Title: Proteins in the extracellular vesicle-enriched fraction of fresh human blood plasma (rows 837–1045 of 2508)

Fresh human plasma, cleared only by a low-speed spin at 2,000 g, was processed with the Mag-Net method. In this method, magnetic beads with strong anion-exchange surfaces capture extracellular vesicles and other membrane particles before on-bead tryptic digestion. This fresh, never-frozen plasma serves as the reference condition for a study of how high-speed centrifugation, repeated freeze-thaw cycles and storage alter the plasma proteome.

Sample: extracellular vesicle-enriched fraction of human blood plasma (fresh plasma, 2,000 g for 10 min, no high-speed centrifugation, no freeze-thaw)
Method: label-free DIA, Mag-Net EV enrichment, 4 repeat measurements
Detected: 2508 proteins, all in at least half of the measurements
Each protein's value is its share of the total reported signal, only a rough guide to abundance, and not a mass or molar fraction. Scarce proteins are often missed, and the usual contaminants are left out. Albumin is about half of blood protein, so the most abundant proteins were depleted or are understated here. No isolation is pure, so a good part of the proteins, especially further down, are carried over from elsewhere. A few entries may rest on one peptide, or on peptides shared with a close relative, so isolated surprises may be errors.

SLC2A1, Solute carrier family 2, facilitated glucose transporter member 1 [P11166]: 43 ppm, annotated in: cell membrane and melanosome
CFI, Complement factor I [P05156]: 43 ppm, annotated in: secreted and extracellular space
PLCB2, 1-phosphatidylinositol 4,5-bisphosphate phosphodiesterase beta-2 [Q00722]: 43 ppm
ARRB1, Beta-arrestin-1 [P49407]: 43 ppm, annotated in: cytoplasm and nucleus
SULT1A3/SULT1A4, Sulfotransferase 1A3 [P0DMM9]: 43 ppm, annotated in: cytoplasm
SEPTIN2, Septin-2 [Q15019]: 43 ppm, annotated in: cytoplasm and cytoskeleton
FH, Fumarate hydratase, mitochondrial [P07954]: 43 ppm, annotated in: mitochondrion and cytoplasm
RHOG, Rho-related GTP-binding protein RhoG [P84095]: 43 ppm, annotated in: cell membrane
PPP1R12A, Protein phosphatase 1 regulatory subunit 12A [O14974]: 43 ppm, annotated in: cytoplasm and cytoskeleton
SDC4, Syndecan-4 [P31431]: 43 ppm, annotated in: membrane and secreted
FLOT1, Flotillin-1 [O75955]: 43 ppm, annotated in: cell membrane and endosome
MPIG6B, Megakaryocyte and platelet inhibitory receptor G6b [O95866]: 43 ppm, annotated in: endoplasmic reticulum and Golgi
RENBP, N-acylglucosamine 2-epimerase [P51606]: 43 ppm
NEK9, Serine/threonine-protein kinase Nek9 [Q8TD19]: 43 ppm, annotated in: cytoplasm and nucleus
CISD2, CDGSH iron-sulfur domain-containing protein 2 [Q8N5K1]: 43 ppm, annotated in: endoplasmic reticulum and mitochondrion
P2RX1, P2X purinoceptor 1 [P51575]: 42 ppm, annotated in: cell membrane
STRN, Striatin [O43815]: 42 ppm, annotated in: cytoplasm and membrane
RAB2A, Ras-related protein Rab-2A [P61019]: 42 ppm, annotated in: endoplasmic reticulum and melanosome
PRDX3, Thioredoxin-dependent peroxide reductase, mitochondrial [P30048]: 42 ppm, annotated in: mitochondrion and cytoplasm
HSPA4, Heat shock 70 kDa protein 4 [P34932]: 42 ppm, annotated in: cytoplasm
AGPS, Alkyldihydroxyacetonephosphate synthase, peroxisomal [O00116]: 42 ppm, annotated in: peroxisome
SND1, Staphylococcal nuclease domain-containing protein 1 [Q7KZF4]: 42 ppm, annotated in: cytoplasm and nucleus
EIF2S1, Eukaryotic translation initiation factor 2 subunit 1 [P05198]: 42 ppm, annotated in: cytoplasm and stress granule
SHMT2, Serine hydroxymethyltransferase, mitochondrial [P34897]: 42 ppm, annotated in: mitochondrion and cytoplasm
PRKCA, Protein kinase C alpha type [P17252]: 42 ppm, annotated in: cytoplasm and cell membrane
CYCS, Cytochrome c [P99999]: 42 ppm, annotated in: mitochondrion
FRMD4B, FERM domain-containing protein 4B [Q9Y2L6]: 42 ppm, annotated in: cytoplasm and cytoskeleton
CETP, Cholesteryl ester transfer protein [P11597]: 42 ppm, annotated in: secreted
SKP1, S-phase kinase-associated protein 1 [P63208]: 42 ppm
NHERF1, Na(+)/H(+) exchange regulatory cofactor NHE-RF1 [O14745]: 42 ppm, annotated in: cytoplasm and apical cell membrane
CMTM5, CKLF-like MARVEL transmembrane domain-containing protein 5 [Q96DZ9]: 42 ppm, annotated in: membrane
AHCYL1, S-adenosylhomocysteine hydrolase-like protein 1 [O43865]: 41 ppm, annotated in: endoplasmic reticulum and cytoplasm
VPS13A, Intermembrane lipid transfer protein VPS13A [Q96RL7]: 41 ppm, annotated in: mitochondrion and endoplasmic reticulum
FNIP2, Folliculin-interacting protein 2 [Q9P278]: 41 ppm, annotated in: lysosome and cytoplasm
H3-7, Histone H3-7 [Q5TEC6]: 41 ppm, annotated in: nucleus and chromosome
CCDC91, Coiled-coil domain-containing protein 91 [Q7Z6B0]: 41 ppm, annotated in: membrane and Golgi
GPX3, Glutathione peroxidase 3 [P22352]: 41 ppm, annotated in: secreted
HCLS1, Hematopoietic lineage cell-specific protein [P14317]: 41 ppm, annotated in: membrane and cytoplasm
DAPP1, Dual adapter for phosphotyrosine and 3-phosphotyrosine and 3-phosphoinositide [Q9UN19]: 41 ppm, annotated in: cytoplasm and membrane
NID2, Nidogen-2 [Q14112]: 41 ppm, annotated in: secreted and extracellular space
USP17L10, Ubiquitin carboxyl-terminal hydrolase 17-like protein 10 [C9JJH3]: 41 ppm, annotated in: nucleus and endoplasmic reticulum
PRKCQ, Protein kinase C theta type [Q04759]: 41 ppm, annotated in: cytoplasm and cell membrane
ASAP2, Arf-GAP with SH3 domain, ANK repeat and PH domain-containing protein 2 [O43150]: 41 ppm, annotated in: cytoplasm and Golgi
NME1, Nucleoside diphosphate kinase A [P15531]: 40 ppm, annotated in: cytoplasm and nucleus
ATP5PD, ATP synthase peripheral stalk subunit d, mitochondrial [O75947]: 40 ppm, annotated in: mitochondrion
ARHGAP1, Rho GTPase-activating protein 1 [Q07960]: 40 ppm, annotated in: cytoplasm
NRAS, GTPase NRas [P01111]: 40 ppm, annotated in: cell membrane and Golgi
EPS15, Epidermal growth factor receptor substrate 15 [P42566]: 40 ppm, annotated in: cytoplasm and cell membrane
SUCLA2, Succinate--CoA ligase [ADP-forming] subunit beta, mitochondrial [Q9P2R7]: 40 ppm, annotated in: mitochondrion
LHFPL2, LHFPL tetraspan subfamily member 2 protein [Q6ZUX7]: 40 ppm, annotated in: membrane
GTPBP2, GTP-binding protein 2 [Q9BX10]: 40 ppm
SLC27A4, Long-chain fatty acid transport protein 4 [Q6P1M0]: 40 ppm, annotated in: endoplasmic reticulum
CCL5, C-C motif chemokine 5 [P13501]: 40 ppm, annotated in: secreted
GNG11, Guanine nucleotide-binding protein G(I)/G(S)/G(O) subunit gamma-11 [P61952]: 40 ppm, annotated in: cell membrane
DPYSL2, Dihydropyrimidinase-related protein 2 [Q16555]: 40 ppm, annotated in: cytoplasm and cytosol
DOK2, Docking protein 2 [O60496]: 40 ppm
LNPK, Endoplasmic reticulum junction formation protein lunapark [Q9C0E8]: 40 ppm, annotated in: endoplasmic reticulum
APOC4, Apolipoprotein C-IV [P55056]: 39 ppm, annotated in: secreted
PDHB, Pyruvate dehydrogenase E1 component subunit beta, mitochondrial [P11177]: 39 ppm, annotated in: mitochondrion
VPS4B, Vacuolar protein sorting-associated protein 4B [O75351]: 39 ppm, annotated in: late endosome membrane
ATP5F1D, ATP synthase F(1) complex subunit delta, mitochondrial [P30049]: 39 ppm, annotated in: mitochondrion
RTRAF, RNA transcription, translation and transport factor protein [Q9Y224]: 39 ppm, annotated in: nucleus and cytoplasm
MYO18A, Unconventional myosin-XVIIIa [Q92614]: 39 ppm, annotated in: Golgi and cytoplasm
PAICS, Bifunctional phosphoribosylaminoimidazole carboxylase/phosphoribosylaminoimidazole succinocarboxamide synthetase [P22234]: 39 ppm
NRDC, Nardilysin [O43847]: 39 ppm, annotated in: mitochondrion and cell projection
TWF2, Twinfilin-2 [Q6IBS0]: 39 ppm, annotated in: cytoplasm and cytoskeleton
PROSER2, Proline and serine-rich protein 2 [Q86WR7]: 39 ppm
HSPA4L, Heat shock 70 kDa protein 4L [O95757]: 39 ppm, annotated in: cytoplasm and nucleus
RAB3GAP1, Rab3 GTPase-activating protein catalytic subunit [Q15042]: 39 ppm, annotated in: cytoplasm and endoplasmic reticulum
ANXA5, Annexin A5 [P08758]: 39 ppm
SLC44A1, Choline transporter-like protein 1 [Q8WWI5]: 39 ppm, annotated in: cell membrane and mitochondrion
TRIQK, Triple QxxK/R motif-containing protein [Q629K1]: 39 ppm, annotated in: endoplasmic reticulum
KLC1, Kinesin light chain 1 [Q07866]: 39 ppm, annotated in: cell projection and growth cone
ATP5MF, ATP synthase F(0) complex subunit f, mitochondrial [P56134]: 39 ppm, annotated in: mitochondrion
CSK, Tyrosine-protein kinase CSK [P41240]: 39 ppm, annotated in: cytoplasm and cell membrane
UBA7, Ubiquitin-like modifier-activating enzyme 7 [P41226]: 38 ppm, annotated in: cytoplasm and nucleus
UQCRC1, Cytochrome b-c1 complex subunit 1, mitochondrial [P31930]: 38 ppm, annotated in: mitochondrion
EXOC3, Exocyst complex component 3 [O60645]: 38 ppm, annotated in: cytoplasm and perinuclear region
TMED8, Protein TMED8 [Q6PL24]: 38 ppm
NAP1L4, Nucleosome assembly protein 1-like 4 [Q99733]: 38 ppm, annotated in: nucleus and cytoplasm
PPP1CB, Serine/threonine-protein phosphatase PP1-beta catalytic subunit [P62140]: 38 ppm, annotated in: cytoplasm and nucleus
NR4A3, Nuclear receptor subfamily 4 group A member 3 [Q92570]: 38 ppm, annotated in: nucleus
IGHV5-51, Immunoglobulin heavy variable 5-51 [A0A0C4DH38]: 38 ppm, annotated in: secreted and cell membrane
RAB6A, Ras-related protein Rab-6A [P20340]: 38 ppm, annotated in: Golgi and cytoplasmic vesicle
NCKAP1L, Nck-associated protein 1-like [P55160]: 38 ppm, annotated in: cell membrane and cytoplasm
IGLV1-40, Immunoglobulin lambda variable 1-40 [P01703]: 38 ppm, annotated in: secreted and cell membrane
SLC25A1, Tricarboxylate transport protein, mitochondrial [P53007]: 38 ppm, annotated in: mitochondrion
EIF3A, Eukaryotic translation initiation factor 3 subunit A [Q14152]: 38 ppm, annotated in: cytoplasm
PSMA3, Proteasome subunit alpha type-3 [P25788]: 38 ppm, annotated in: cytoplasm and nucleus
FLOT2, Flotillin-2 [Q14254]: 38 ppm, annotated in: cell membrane and membrane
PPP1CC, Serine/threonine-protein phosphatase PP1-gamma catalytic subunit [P36873]: 38 ppm, annotated in: cytoplasm and nucleus
TMEM43, Transmembrane protein 43 [Q9BTV4]: 38 ppm, annotated in: endoplasmic reticulum and nucleus
MICAL1, [F-actin]-monooxygenase MICAL1 [Q8TDZ2]: 38 ppm, annotated in: cytoplasm and cytoskeleton
KRT19, Keratin, type I cytoskeletal 19 [P08727]: 38 ppm
GUCY1B1, Guanylate cyclase soluble subunit beta-1 [Q02153]: 37 ppm, annotated in: cytoplasm
SH3BGRL3, SH3 domain-binding glutamic acid-rich-like protein 3 [Q9H299]: 37 ppm, annotated in: cytoplasm and cytosol
SBK1, Serine/threonine-protein kinase SBK1 [Q52WX2]: 37 ppm, annotated in: cytoplasm
PRDX5, Peroxiredoxin-5, mitochondrial [P30044]: 37 ppm, annotated in: mitochondrion and cytoplasm
STT3A, Dolichyl-diphosphooligosaccharide--protein glycosyltransferase subunit STT3A [P46977]: 37 ppm, annotated in: endoplasmic reticulum
MYO5A, Unconventional myosin-Va [Q9Y4I1]: 37 ppm
PLEKHF1, Pleckstrin homology domain-containing family F member 1 [Q96S99]: 37 ppm, annotated in: nucleus and cytoplasm
ARHGEF2, Rho guanine nucleotide exchange factor 2 [Q92974]: 37 ppm, annotated in: cytoplasm and cytoskeleton
ZMPSTE24, CAAX prenyl protease 1 homolog [O75844]: 37 ppm, annotated in: endoplasmic reticulum and nucleus
PSMD2, 26S proteasome non-ATPase regulatory subunit 2 [Q13200]: 37 ppm
ELOB, Elongin-B [Q15370]: 37 ppm, annotated in: nucleus
FCN3, Ficolin-3 [O75636]: 37 ppm, annotated in: secreted
OGDH, 2-oxoglutarate dehydrogenase complex component E1 [Q02218]: 37 ppm, annotated in: mitochondrion and nucleus
UNC45A, Protein unc-45 homolog A [Q9H3U1]: 36 ppm, annotated in: cytoplasm and perinuclear region
DAD1, Dolichyl-diphosphooligosaccharide--protein glycosyltransferase subunit DAD1 [P61803]: 36 ppm, annotated in: endoplasmic reticulum
AZGP1, Zinc-alpha-2-glycoprotein [P25311]: 36 ppm, annotated in: secreted
SCARF1, Scavenger receptor class F member 1 [Q14162]: 36 ppm, annotated in: membrane
TMEM30A, Cell cycle control protein 50A [Q9NV96]: 36 ppm, annotated in: membrane and cell membrane
STX16, Syntaxin-16 [O14662]: 36 ppm, annotated in: Golgi and cytoplasm
COPB2, Coatomer subunit beta' [P35606]: 36 ppm, annotated in: cytoplasm and cytosol
PPM1F, Protein phosphatase 1F [P49593]: 36 ppm
TUBG1, Tubulin gamma-1 chain [P23258]: 36 ppm, annotated in: cytoplasm and cytoskeleton
GARS1, Glycine--tRNA ligase [P41250]: 36 ppm, annotated in: cytoplasm and cell projection
EIF4G2, Eukaryotic translation initiation factor 4 gamma 2 [P78344]: 36 ppm
SNX9, Sorting nexin-9 [Q9Y5X1]: 36 ppm, annotated in: cytoplasmic vesicle membrane and cell membrane
RNF11, RING finger protein 11 [Q9Y3C5]: 36 ppm, annotated in: early endosome and recycling endosome
DOCK8, Dedicator of cytokinesis protein 8 [Q8NF50]: 36 ppm, annotated in: cytoplasm and cell membrane
C2orf88, Small membrane A-kinase anchor protein [Q9BSF0]: 36 ppm, annotated in: cell membrane
UBA1, Ubiquitin-like modifier-activating enzyme 1 [P22314]: 36 ppm, annotated in: cytoplasm and mitochondrion
STXBP3, Syntaxin-binding protein 3 [O00186]: 35 ppm, annotated in: cytoplasm and cytosol
IGHV4-28, Immunoglobulin heavy variable 4-28 [A0A0C4DH34]: 35 ppm, found in 3 of 4, annotated in: secreted and cell membrane
TPM2, Tropomyosin beta chain [P07951]: 35 ppm, annotated in: cytoplasm and cytoskeleton
TDRP, Testis development-related protein [Q86YL5]: 35 ppm, annotated in: nucleus and cytoplasm
APOOL, MICOS complex subunit MIC27 [Q6UXV4]: 35 ppm, annotated in: mitochondrion
NLRX1, NLR family member X1 [Q86UT6]: 35 ppm, annotated in: mitochondrion
RANBP1, Ran-specific GTPase-activating protein [P43487]: 35 ppm
NCK2, Cytoplasmic protein NCK2 [O43639]: 35 ppm, annotated in: cytoplasm and endoplasmic reticulum
CDH1, Cadherin-1 [P12830]: 35 ppm, annotated in: cell junction and adherens junction
PCBP1, Poly(rC)-binding protein 1 [Q15365]: 35 ppm, annotated in: nucleus and cytoplasm
RHOT2, Mitochondrial Rho GTPase 2 [Q8IXI1]: 35 ppm, annotated in: mitochondrion
ATP2C1, Calcium-transporting ATPase type 2C member 1 [P98194]: 35 ppm, annotated in: Golgi
USP15, Ubiquitin carboxyl-terminal hydrolase 15 [Q9Y4E8]: 35 ppm, annotated in: cytoplasm and nucleus
PGD, 6-phosphogluconate dehydrogenase, decarboxylating [P52209]: 35 ppm, annotated in: cytoplasm
EML4, Echinoderm microtubule-associated protein-like 4 [Q9HC35]: 35 ppm, annotated in: cytoplasm and cytoskeleton
CDH5, Cadherin-5 [P33151]: 35 ppm, annotated in: cell junction and adherens junction
SAA2, Serum amyloid A-2 protein [P0DJI9]: 35 ppm, annotated in: secreted
SEC63, Translocation protein SEC63 homolog [Q9UGP8]: 35 ppm, found in 3 of 4, annotated in: endoplasmic reticulum
KIF1C/KIF1B/KIF1A, Kinesin-like protein KIF1C [O43896]: 35 ppm, annotated in: cytoplasm and cytoskeleton
FSIP2, Fibrous sheath-interacting protein 2 [Q5CZC0]: 35 ppm
ZNF185, Zinc finger protein 185 [O15231]: 35 ppm, annotated in: cytoplasm and cytoskeleton
GNG5B/GNG5, Guanine nucleotide-binding protein G(I)/G(S)/G(O) subunit gamma-5B [A0A804HLA8]: 34 ppm, annotated in: cell membrane
ADD3, Gamma-adducin [Q9UEY8]: 34 ppm, annotated in: cytoplasm and cytoskeleton
CAD, Multifunctional protein CAD [P27708]: 34 ppm, annotated in: cytoplasm and nucleus
PSMD3, 26S proteasome non-ATPase regulatory subunit 3 [O43242]: 34 ppm
ASPH, Aspartyl/asparaginyl beta-hydroxylase [Q12797]: 34 ppm, annotated in: endoplasmic reticulum and sarcoplasmic reticulum membrane
GCLM, Glutamate--cysteine ligase regulatory subunit [P48507]: 34 ppm, found in 3 of 4
TMEM63A, Mechanosensitive cation channel TMEM63A [O94886]: 34 ppm, annotated in: lysosome and early endosome membrane
PSMD6, 26S proteasome non-ATPase regulatory subunit 6 [Q15008]: 34 ppm
SAA1, Serum amyloid A-1 protein [P0DJI8]: 34 ppm, annotated in: secreted
GSPT1, Eukaryotic peptide chain release factor GTP-binding subunit ERF3A [P15170]: 34 ppm
STRN4, Striatin-4 [Q9NRL3]: 34 ppm, annotated in: cytoplasm
EEF2, Elongation factor 2 [P13639]: 34 ppm, annotated in: cytoplasm and nucleus
HYOU1, Hypoxia up-regulated protein 1 [Q9Y4L1]: 34 ppm, annotated in: endoplasmic reticulum
DHCR7, 7-dehydrocholesterol reductase [Q9UBM7]: 34 ppm, annotated in: endoplasmic reticulum
PSMC5, 26S proteasome regulatory subunit 8 [P62195]: 34 ppm, annotated in: cytoplasm and nucleus
ALDH16A1, Aldehyde dehydrogenase family 16 member A1 [Q8IZ83]: 33 ppm
GUCY1A1, Guanylate cyclase soluble subunit alpha-1 [Q02108]: 33 ppm, annotated in: cytoplasm
ALAD, Delta-aminolevulinic acid dehydratase [P13716]: 33 ppm, annotated in: cytoplasm and cytosol
PRKAA1, 5'-AMP-activated protein kinase catalytic subunit alpha-1 [Q13131]: 33 ppm, annotated in: cytoplasm and nucleus
PPP1R3E, Protein phosphatase 1 regulatory subunit 3E [Q9H7J1]: 33 ppm
TMEM87B, Transmembrane protein 87B [Q96K49]: 33 ppm, annotated in: Golgi
LRRC7, Leucine-rich repeat-containing protein 7 [Q96NW7]: 33 ppm, annotated in: cytoplasm and postsynaptic density
STAT5A, Signal transducer and activator of transcription 5A [P42229]: 33 ppm, annotated in: cytoplasm and nucleus
SSC5D, Soluble scavenger receptor cysteine-rich domain-containing protein SSC5D [A1L4H1]: 33 ppm, annotated in: secreted and cytoplasm
ZNF534, Zinc finger protein 534 [Q76KX8]: 33 ppm, annotated in: nucleus
CPT2, Carnitine O-palmitoyltransferase 2, mitochondrial [P23786]: 33 ppm, annotated in: mitochondrion
PTPN6, Tyrosine-protein phosphatase non-receptor type 6 [P29350]: 33 ppm, annotated in: cytoplasm and nucleus
EIF3J, Eukaryotic translation initiation factor 3 subunit J [O75822]: 33 ppm, annotated in: cytoplasm
AP2M1, AP-2 complex subunit mu [Q96CW1]: 33 ppm, annotated in: cell membrane and membrane
C7, Complement component C7 [P10643]: 33 ppm, annotated in: secreted and target cell membrane
EIF4G3, Eukaryotic translation initiation factor 4 gamma 3 [O43432]: 32 ppm
PSMC4, 26S proteasome regulatory subunit 6B [P43686]: 32 ppm, annotated in: cytoplasm and nucleus
KIF9/STARD9, Kinesin-like protein KIF9 [Q9HAQ2]: 32 ppm, found in 3 of 4, annotated in: cytoplasm and cytoskeleton
SERPINE2, Glia-derived nexin [P07093]: 32 ppm, annotated in: secreted and extracellular space
SSR1, Translocon-associated protein subunit alpha [P43307]: 32 ppm, annotated in: endoplasmic reticulum
TAOK1, Serine/threonine-protein kinase TAO1 [Q7L7X3]: 32 ppm, annotated in: cytoplasm
ZC3HAV1, Zinc finger CCCH-type antiviral protein 1 [Q7Z2W4]: 32 ppm, annotated in: cytoplasm and nucleus
CFHR2/CFHR1, Complement factor H-related protein 2 [P36980]: 32 ppm, annotated in: secreted
UBE2H, Ubiquitin-conjugating enzyme E2 H [P62256]: 32 ppm
IGKV1D-33/IGKV1-33, Immunoglobulin kappa variable 1D-33 [P01593]: 32 ppm, annotated in: secreted and cell membrane
LRRFIP1, Leucine-rich repeat flightless-interacting protein 1 [Q32MZ4]: 32 ppm, annotated in: nucleus and cytoplasm
PSMB8, Proteasome subunit beta type-8 [P28062]: 32 ppm, annotated in: cytoplasm and nucleus
CA2, Carbonic anhydrase 2 [P00918]: 32 ppm, annotated in: cytoplasm and cell membrane
HDAC6, Protein deacetylase HDAC6 [Q9UBN7]: 32 ppm, annotated in: cytoplasm and cytoskeleton
PSMB4, Proteasome subunit beta type-4 [P28070]: 32 ppm, annotated in: cytoplasm and nucleus
MACROH2A1, Core histone macro-H2A.1 [O75367]: 32 ppm, annotated in: nucleus and chromosome
ETFA, Electron transfer flavoprotein subunit alpha, mitochondrial [P13804]: 32 ppm, annotated in: mitochondrion
ERBIN, Erbin [Q96RT1]: 32 ppm, annotated in: cell junction and hemidesmosome
STAT3, Signal transducer and activator of transcription 3 [P40763]: 32 ppm, annotated in: cytoplasm and nucleus
ALG5, Dolichyl-phosphate beta-glucosyltransferase [Q9Y673]: 32 ppm, annotated in: endoplasmic reticulum
TNXB, Tenascin-X [P22105]: 32 ppm, annotated in: secreted and extracellular space
STX4, Syntaxin-4 [Q12846]: 32 ppm, annotated in: cell membrane and cell projection
ANGPT1, Angiopoietin-1 [Q15389]: 32 ppm, annotated in: secreted
EXOC3L4, Exocyst complex component 3-like protein 4 [Q17RC7]: 32 ppm
UQCRC2, Cytochrome b-c1 complex subunit 2, mitochondrial [P22695]: 32 ppm, annotated in: mitochondrion
CHGB, Secretogranin-1 [P05060]: 31 ppm, annotated in: secreted
USP9X, Ubiquitin carboxyl-terminal hydrolase 9X [Q93008]: 31 ppm, annotated in: cytoplasm and cytosol
LST1, Leukocyte-specific transcript 1 protein [O00453]: 31 ppm, annotated in: membrane and Golgi
CAPN2, Calpain-2 catalytic subunit [P17655]: 31 ppm, annotated in: cytoplasm and cell membrane
RNH1, Ribonuclease inhibitor [P13489]: 31 ppm, annotated in: cytoplasm and nucleus
PSMC2, 26S proteasome regulatory subunit 7 [P35998]: 31 ppm, annotated in: cytoplasm
KIF13B, Kinesin-like protein KIF13B [Q9NQT8]: 31 ppm, annotated in: cytoplasm and cytoskeleton
PNP, Purine nucleoside phosphorylase [P00491]: 31 ppm, annotated in: cytoplasm
CRTAC1, Cartilage acidic protein 1 [Q9NQ79]: 31 ppm, annotated in: secreted and extracellular space
SERPINA4, Kallistatin [P29622]: 31 ppm, annotated in: secreted